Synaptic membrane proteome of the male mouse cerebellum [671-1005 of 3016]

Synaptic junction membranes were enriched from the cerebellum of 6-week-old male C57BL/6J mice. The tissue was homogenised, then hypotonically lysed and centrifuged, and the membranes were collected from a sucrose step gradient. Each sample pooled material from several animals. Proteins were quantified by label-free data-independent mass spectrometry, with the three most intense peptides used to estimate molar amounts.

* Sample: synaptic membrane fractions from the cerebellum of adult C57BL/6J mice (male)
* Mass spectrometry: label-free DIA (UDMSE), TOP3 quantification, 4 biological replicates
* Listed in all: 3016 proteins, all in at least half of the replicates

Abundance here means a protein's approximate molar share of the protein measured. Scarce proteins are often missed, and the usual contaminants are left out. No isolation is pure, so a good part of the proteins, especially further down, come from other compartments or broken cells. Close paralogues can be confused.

Rps11: 0.041%, usual location: cytoplasm and nucleus; Acad9: 0.041%, usual location: mitochondrion; Matr3: 0.041%, usual location: nucleus; Hacd3: 0.041%, usual location: endoplasmic reticulum; Pdia6: 0.041%, usual location: endoplasmic reticulum and cell membrane; Tmx3: 0.041%, usual location: endoplasmic reticulum; Aldh2: 0.041%, usual location: mitochondrion; Tpt1: 0.041%, usual location: cytoplasm; Chchd6: 0.041%, usual location: mitochondrion; Coro2b: 0.04%, usual location: cytoplasm and cytoskeleton; Epb41: 0.04%, usual location: nucleus and cytoplasm; Dlg1: 0.04%, usual location: cell membrane and basolateral cell membrane; Ddx39b: 0.04%, usual location: nucleus and cytoplasm; Dhrs1: 0.04%, usual location: endoplasmic reticulum.
Ermn: 0.04%, usual location: cytoplasm and cytoskeleton; Celsr2: 0.04%, usual location: cell membrane; Gria2: 0.04%, usual location: cell membrane and postsynaptic cell membrane; Ndrg1: 0.04%, usual location: cytoplasm and cytosol; Rap1gap: 0.04%, usual location: Golgi; Rps14: 0.04%, usual location: cytoplasm and nucleus; Gstm1: 0.04%, usual location: cytoplasm; Gna11: 0.04%, usual location: cell membrane and cytoplasm; Abhd16a: 0.04%, usual location: membrane; Cyfip2: 0.04%, usual location: cytoplasm and nucleus; Psd3: 0.04%, usual location: cell membrane and cell projection; Cntn2: 0.04%, usual location: cell membrane; Rpl28: 0.039%, usual location: cytoplasm; Apoe: 0.039%, usual location: secreted and extracellular space.
Actr1a: 0.039%, usual location: cytoplasm and cytoskeleton; Btbd17: 0.039%, usual location: secreted; Endod1: 0.039%, usual location: secreted; Mast4: 0.039%, usual location: cytoplasm; Tuba8: 0.039%, usual location: cytoplasm and cytoskeleton; Arfgap1: 0.039%, usual location: cytoplasm and Golgi; Ppfia2: 0.039%, usual location: cytoplasm and cell surface; Gpx4: 0.039%, usual location: mitochondrion and cytoplasm; Ap1b1: 0.039%, usual location: cytoplasmic vesicle and clathrin-coated vesicle membrane; Cep76: 0.039%, usual location: cytoplasm and cytoskeleton; Coro1a: 0.039%, usual location: cytoplasm and cytoskeleton; Acaa1a: 0.039%, usual location: peroxisome; Coro1c: 0.039%, usual location: cell membrane and cell projection; Myo5b: 0.039%, usual location: cytoplasm.
Acadl: 0.039%, usual location: mitochondrion; Dnaja2: 0.039%, usual location: membrane; Mccc2: 0.039%, usual location: mitochondrion; Dnaja1: 0.039%, usual location: membrane and cytoplasm; Macroh2a2: 0.039%, usual location: nucleus and chromosome; Marcksl1: 0.039%, usual location: cytoplasm and cytoskeleton; Chl1: 0.038%, usual location: cell membrane and secreted; Rnf214: 0.038%; Ddah1: 0.038%; Smg1: 0.038%, usual location: nucleus and cytoplasm; Ndufa13: 0.038%, usual location: mitochondrion and nucleus; Tf: 0.038%, usual location: secreted; Dnah5: 0.038%, usual location: cytoplasm and cytoskeleton; Eef1b: 0.038%.
Ppid: 0.038%, usual location: cytoplasm and nucleus; Rbmxl1: 0.038%, usual location: nucleus; Ryr2: 0.038%, usual location: sarcoplasmic reticulum membrane; S1pr1: 0.038%, usual location: cell membrane and endosome; Ehd1: 0.038%, usual location: recycling endosome membrane and early endosome membrane; Dnaja3: 0.038%, usual location: mitochondrion and cytoplasm; Syne2: 0.038%, usual location: nucleus and sarcoplasmic reticulum membrane; Ccnb3: 0.037%, usual location: nucleus; Psip1: 0.037%, usual location: nucleus; Kcnc3: 0.037%, usual location: cell membrane and presynaptic cell membrane; Mtx2: 0.037%, usual location: mitochondrion; Rhog: 0.037%, usual location: cell membrane; Cbln1: 0.037%, usual location: secreted and postsynaptic cell membrane; Abhd12: 0.037%, usual location: endoplasmic reticulum and mitochondrion.
Hdgf: 0.037%, usual location: nucleus and cytoplasm; Ndufab1: 0.037%, usual location: mitochondrion; Emc2: 0.037%, usual location: endoplasmic reticulum; Ccar1: 0.037%, usual location: cytoplasm and perinuclear region; Slc20a2: 0.037%, usual location: cell membrane and apical cell membrane; Hagh: 0.037%, usual location: mitochondrion and cytoplasm; Stoml2: 0.037%, usual location: cell membrane and mitochondrion; Snph: 0.037%, usual location: membrane and synapse; Cux2: 0.037%, usual location: nucleus; Atp5mf: 0.037%, usual location: mitochondrion; Cenpv: 0.037%, usual location: chromosome and centromere; Timm50: 0.036%, usual location: mitochondrion; Lynx1: 0.036%, usual location: cell membrane and cell projection; Cyb5a: 0.036%, usual location: endoplasmic reticulum and microsome membrane.
Hapln1: 0.036%, usual location: secreted and extracellular space; Slc38a3: 0.036%, usual location: cell membrane and basolateral cell membrane; Vamp1: 0.036%, usual location: cytoplasmic vesicle and secretory vesicle; Cdh2: 0.036%, usual location: cell membrane and sarcolemma; Scrn1: 0.036%, usual location: cytoplasm; Hnrnpd: 0.036%, usual location: nucleus and cytoplasm; Dars1: 0.036%, usual location: cytoplasm; Tpm3: 0.036%, usual location: cytoplasm and cytoskeleton; Coq9: 0.036%, usual location: mitochondrion; Rpl18: 0.036%, usual location: cytoplasm and cytosol; Gng13: 0.036%, usual location: cell membrane; Vps35: 0.036%, usual location: cytoplasm and membrane; Cntnap2: 0.035%, usual location: membrane and cell projection; Hnrnpm: 0.035%, usual location: nucleus.
Traf3: 0.035%, usual location: cytoplasm and endosome; Kras: 0.035%, usual location: cell membrane and endomembrane system; Mccc1: 0.035%, usual location: mitochondrion; Cacnb4: 0.035%; Slc30a9: 0.035%, usual location: mitochondrion and nucleus; Clasp2: 0.035%, usual location: cytoplasm and cytoskeleton; Glg1: 0.035%, usual location: cell membrane and Golgi; Metap2: 0.035%, usual location: cytoplasm; Pcbp2: 0.035%, usual location: nucleus and cytoplasm; Rpl8: 0.035%, usual location: cytoplasm; Eef1g: 0.035%; Ap2s1: 0.035%, usual location: cell membrane and membrane; Tnc: 0.035%, usual location: secreted and extracellular space; Grm4: 0.035%, usual location: cell membrane.
Trim2: 0.035%, usual location: cytoplasm; Dnajc11: 0.035%, usual location: mitochondrion; Alcam: 0.035%, usual location: cell membrane and cell projection; Lin7c: 0.035%, usual location: cell membrane and basolateral cell membrane; Hpcal1: 0.035%, usual location: membrane; Hibadh: 0.035%, usual location: mitochondrion; Hras: 0.034%, usual location: cell membrane and Golgi; Nebl: 0.034%, usual location: cytoplasm; Caskin1: 0.034%, usual location: cytoplasm; Tceal5: 0.034%, usual location: nucleus; Hmgcl: 0.034%, usual location: mitochondrion and peroxisome; Rpn1: 0.034%, usual location: endoplasmic reticulum; Pccb: 0.034%, usual location: mitochondrion; Dbn1: 0.034%, usual location: cytoplasm and cell projection.
Rab6b: 0.034%, usual location: Golgi and endoplasmic reticulum; Tiprl: 0.034%, usual location: cytoplasm; Ppp1r9b: 0.034%, usual location: cytoplasm and cytoskeleton; Col6a4: 0.034%, usual location: secreted and extracellular space; Samm50: 0.034%, usual location: mitochondrion and cytoplasm; Tmx2: 0.034%, usual location: endoplasmic reticulum and mitochondrion; Nin: 0.034%, usual location: cytoplasm and cytoskeleton; Gria3: 0.034%, usual location: cell membrane and postsynaptic cell membrane; Tpr: 0.034%, usual location: nucleus and nuclear pore complex; Cd47: 0.034%, usual location: cell membrane; Pals2: 0.033%, usual location: membrane; Stim1: 0.033%, usual location: cell membrane and endoplasmic reticulum; Msn: 0.033%, usual location: cell membrane and cytoplasm; Nckap5l: 0.033%, usual location: cytoplasm and cytoskeleton.
Acta1: 0.033%, usual location: cytoplasm and cytoskeleton; Kntc1: 0.033%, usual location: cytoplasm and nucleus; Snap47: 0.033%, usual location: endomembrane system and cytoplasm; Acly: 0.033%, usual location: cytoplasm and cytosol; Atrx: 0.033%, usual location: nucleus and chromosome; Set: 0.033%, usual location: cytoplasm and cytosol; Rps19: 0.033%, usual location: cytoplasm and nucleus; Bcl2l13: 0.033%, usual location: mitochondrion; Tmed10: 0.033%, usual location: endoplasmic reticulum and Golgi; Dock2: 0.033%, usual location: endomembrane system and cytoplasm; Bcan: 0.033%, usual location: secreted and extracellular space; Snd1: 0.033%, usual location: cytoplasm and nucleus; Pitpna: 0.033%, usual location: cytoplasm and nucleus; Mtcl2: 0.033%, usual location: secreted and cytoplasm.
Idh2: 0.033%, usual location: mitochondrion; Lars1: 0.033%, usual location: cytoplasm; Blm: 0.033%, usual location: nucleus; Ddx5: 0.033%, usual location: nucleus and nucleolus; Hnrnpc: 0.033%, usual location: nucleus; Ccdc18: 0.033%, usual location: cytoplasm and cytoskeleton; Tmem35a: 0.032%, usual location: peroxisome and cytoplasmic vesicle; Slc25a25: 0.032%, usual location: mitochondrion; Asrgl1: 0.032%, usual location: cytoplasm; Gria4: 0.032%, usual location: cell membrane and postsynaptic cell membrane; Rpl11: 0.032%, usual location: nucleus and nucleolus; Dlgap1: 0.032%, usual location: cell membrane and postsynaptic density; Diras2: 0.032%, usual location: cell membrane; Bcap31: 0.032%, usual location: endoplasmic reticulum.
Tomm22: 0.032%, usual location: mitochondrion; St13: 0.032%, usual location: cytoplasm; Cask: 0.032%, usual location: nucleus and cytoplasm; Mapk1: 0.032%, usual location: cytoplasm and cytoskeleton; Myo6: 0.032%, usual location: Golgi and nucleus; Actc1: 0.032%, found in 3 of 4, usual location: cytoplasm and cytoskeleton; Gabbr2: 0.032%, usual location: cell membrane and postsynaptic cell membrane; Cnbp: 0.032%, usual location: nucleus and cytoplasm; Prkcb: 0.032%, usual location: cytoplasm and nucleus; Ndufb3: 0.032%, usual location: mitochondrion; Rab35: 0.032%, usual location: cell membrane and membrane; Rps2: 0.032%, usual location: cytoplasm and nucleus; Rpl27a: 0.032%, usual location: cytoplasm; Atad3a: 0.032%, usual location: mitochondrion.
Hsd17b10: 0.031%, usual location: mitochondrion; Hnrnph2: 0.031%, usual location: nucleus and nucleoplasm; Flot1: 0.031%, usual location: cell membrane and endosome; Clpp: 0.031%, usual location: mitochondrion; Nptx1: 0.031%, usual location: secreted and cytoplasmic vesicle; Sez6l2: 0.031%, usual location: cell membrane and endoplasmic reticulum; Cotl1: 0.031%, usual location: cytoplasm and cytoskeleton; Sh3glb2: 0.031%, usual location: cytoplasm; Dtna: 0.031%, usual location: cytoplasm and synapse; Rpl17: 0.031%, usual location: cytoplasm; Rcn2: 0.031%, usual location: endoplasmic reticulum; Gas7: 0.031%, usual location: cytoplasm; Slc6a17: 0.031%, usual location: cytoplasmic vesicle and secretory vesicle; Enpp6: 0.031%, usual location: cell membrane.
Faf2: 0.031%, usual location: cytoplasm and lipid droplet; Spg11: 0.031%, usual location: cytoplasm and cytosol; Stx12: 0.031%, usual location: endosome membrane and Golgi; Dstn: 0.031%; Mprip: 0.031%, usual location: cytoplasm and cytoskeleton; Afg3l2: 0.031%, usual location: mitochondrion; Lxn: 0.031%, usual location: cytoplasm; Cand1: 0.031%, usual location: cytoplasm and nucleus; Synpr: 0.031%, usual location: cytoplasmic vesicle and secretory vesicle; Mtch1: 0.031%, usual location: mitochondrion; Mthfd1l: 0.031%, usual location: mitochondrion; Dsp: 0.031%, usual location: cell junction and desmosome; Plppr2: 0.031%, usual location: membrane; Fmnl2: 0.031%.
Myh6: 0.031%, usual location: cytoplasm and myofibril; Trio: 0.031%, usual location: cytoplasm and cell projection; Ak1: 0.031%, usual location: cytoplasm; Erp29: 0.031%, usual location: endoplasmic reticulum and melanosome; Rpl23: 0.031%, usual location: cytoplasm; Hnrnpl: 0.03%, usual location: nucleus and nucleoplasm; Mthfd1: 0.03%, usual location: cytoplasm; Slc16a1: 0.03%, usual location: cell membrane and basolateral cell membrane; Rab6a: 0.03%, usual location: Golgi and cytoplasmic vesicle; Aldh7a1: 0.03%, usual location: cytoplasm and cytosol; Ppp1cb: 0.03%, usual location: cytoplasm and nucleus; Adam23: 0.03%, usual location: cell membrane and secreted; Prkcsh: 0.03%, usual location: endoplasmic reticulum; Scamp3: 0.03%, usual location: membrane.
Nap1l1: 0.03%, usual location: nucleus and cytoplasm; Dnah1: 0.03%, usual location: cytoplasm and cytoskeleton; Ktn1: 0.03%, usual location: endoplasmic reticulum; Gabbr1: 0.03%, usual location: cell membrane and postsynaptic cell membrane; Scn9a: 0.03%, usual location: cell membrane and cell projection; Mecp2: 0.03%, usual location: nucleus; Nrxn3: 0.03%, usual location: presynaptic cell membrane; Rp1l1: 0.03%, usual location: cytoplasm and cytoskeleton; Ncdn: 0.03%, usual location: cytoplasm and cytosol; Madd: 0.03%, usual location: cell membrane and cytoplasm; Purb: 0.03%, usual location: nucleus; Nceh1: 0.03%, usual location: cell membrane and microsome; Smchd1: 0.03%, usual location: chromosome; Kif11: 0.03%, usual location: cytoplasm and cytoskeleton.
Ssr4: 0.03%, usual location: endoplasmic reticulum; Ctnna3: 0.03%, usual location: cytoplasm and cytoskeleton; Lnpk: 0.029%, usual location: endoplasmic reticulum; Rpl14: 0.029%, usual location: cytoplasm; Rpl9: 0.029%, usual location: cytoplasm; Pkp4: 0.029%, usual location: cell junction and desmosome; Rpl6: 0.029%, usual location: cytoplasm and cytosol; Cap2: 0.029%, usual location: cell membrane; Lyst: 0.029%, usual location: cytoplasm; Hnrnpa0: 0.029%, usual location: nucleus; Rpl31: 0.029%, usual location: cytoplasm; Rdx: 0.029%, usual location: cell membrane and cytoplasm; Rpl36a: 0.029%, usual location: cytoplasm; Spta1: 0.029%, usual location: cytoplasm and cytoskeleton.
Ajm1: 0.029%, usual location: apical cell membrane and cell projection; Rpn2: 0.029%, usual location: endoplasmic reticulum; Ankrd26: 0.029%, usual location: cytoplasm and cytosol; Otub1: 0.029%, usual location: cytoplasm; Gphn: 0.029%, usual location: postsynaptic cell membrane and cell membrane; Pfn2: 0.029%, usual location: cytoplasm and cytoskeleton; Erlin2: 0.029%, usual location: endoplasmic reticulum; Ppp3r1: 0.029%, usual location: cytoplasm and cytosol; Mtcl3: 0.029%, usual location: membrane; Naxd: 0.029%, usual location: mitochondrion; Gsk3b: 0.029%, usual location: cytoplasm and nucleus; Mfn2: 0.029%, usual location: mitochondrion; Acad8: 0.029%, usual location: mitochondrion; Ap3d1: 0.029%, usual location: cytoplasm and Golgi.
Ppl: 0.029%, usual location: cell junction and desmosome; Cacna2d1: 0.029%, usual location: membrane and cell membrane; Rpl4: 0.028%, usual location: cytoplasm; Fam177a1: 0.028%; Bdp1: 0.028%, usual location: nucleus; Hyou1: 0.028%, usual location: endoplasmic reticulum; Tjp2: 0.028%, usual location: cell junction and adherens junction; Gdpd1: 0.028%, usual location: cytoplasm and membrane; Myo18a: 0.028%, usual location: Golgi and cytoplasm; Vat1l: 0.028%; Scai: 0.028%, usual location: membrane and nucleus; Mtfr1l: 0.028%, usual location: mitochondrion; Cyfip1: 0.028%, usual location: cytoplasm and perinuclear region; Rab5b: 0.028%, usual location: cell membrane and early endosome membrane.
Nap1l4: 0.028%, usual location: nucleus and cytoplasm; Hsd17b12: 0.028%, usual location: endoplasmic reticulum; Calu: 0.028%, usual location: endoplasmic reticulum and Golgi; Abtb3: 0.028%, usual location: membrane; Stxbp5: 0.028%, usual location: cytoplasm and cell membrane; Epn1: 0.028%, usual location: cytoplasm and cell membrane; Lap3: 0.028%, usual location: cytoplasm; Yars1: 0.028%, usual location: cytoplasm and nucleus; Hp1bp3: 0.028%, usual location: nucleus and chromosome; Gnb4: 0.028%; Icmt: 0.028%, usual location: endoplasmic reticulum; Camk4: 0.028%, usual location: cytoplasm and nucleus; Rab8b: 0.028%, usual location: cell membrane and cytoplasmic vesicle; Omg: 0.028%, usual location: cell membrane.
Rida: 0.028%, usual location: cytoplasm and nucleus; Arpc3: 0.027%, usual location: cytoplasm and cytoskeleton; Wdr7: 0.027%; Cux1: 0.027%, usual location: nucleus; Abcd3: 0.027%, usual location: peroxisome; Tst: 0.027%, usual location: mitochondrion; Mtx1: 0.027%, usual location: mitochondrion; Atp5me: 0.027%, usual location: mitochondrion; Rtcb: 0.027%, usual location: nucleus and cytoplasm; Slc25a18: 0.027%, usual location: mitochondrion; Ctnna1: 0.027%, usual location: cytoplasm and cytoskeleton; Ptprn2: 0.027%, usual location: cytoplasmic vesicle and secretory vesicle membrane; Atp8a1: 0.027%, usual location: cytoplasmic vesicle and secretory vesicle; Wars1: 0.027%, usual location: cytoplasm.
Stx7: 0.027%, usual location: early endosome membrane; Ehd3: 0.027%, usual location: recycling endosome membrane and cell membrane; Abi1: 0.027%, usual location: cytoplasm and nucleus; Arhgap26: 0.027%, usual location: cell junction and focal adhesion; Ca4: 0.027%, usual location: cell membrane; Cep250: 0.027%, usual location: cytoplasm and perinuclear region; Hk3: 0.027%; Ctbp2: 0.027%, usual location: nucleus and synapse; Adam11: 0.027%, usual location: presynaptic cell membrane and perikaryon; Akr1a1: 0.027%, usual location: cytoplasm and cytosol; Hnrnpul2: 0.027%, usual location: nucleus; Dgkz: 0.027%, usual location: nucleus and cytoplasm; Uso1: 0.027%, usual location: cytoplasm and cytosol; Pafah1b1: 0.027%, usual location: cytoplasm and cytoskeleton.
Ndufb9: 0.027%, usual location: mitochondrion; Celsr3: 0.027%, usual location: cell membrane; Atg2b: 0.027%, usual location: preautophagosomal structure membrane and lipid droplet; Mroh2a: 0.027%; Sacs: 0.026%, usual location: cytoplasm; Alg2: 0.026%, usual location: endoplasmic reticulum; Arl6ip5: 0.026%, usual location: endoplasmic reticulum and cell membrane; Gna13: 0.026%, usual location: membrane and melanosome; Slc25a31: 0.026%, usual location: mitochondrion and membrane; Abr: 0.026%, usual location: cell projection and dendritic spine; Kif5b: 0.026%, usual location: cytoplasm and cytoskeleton; Mrpl15: 0.026%, usual location: mitochondrion; Tfam: 0.026%, usual location: mitochondrion and nucleus.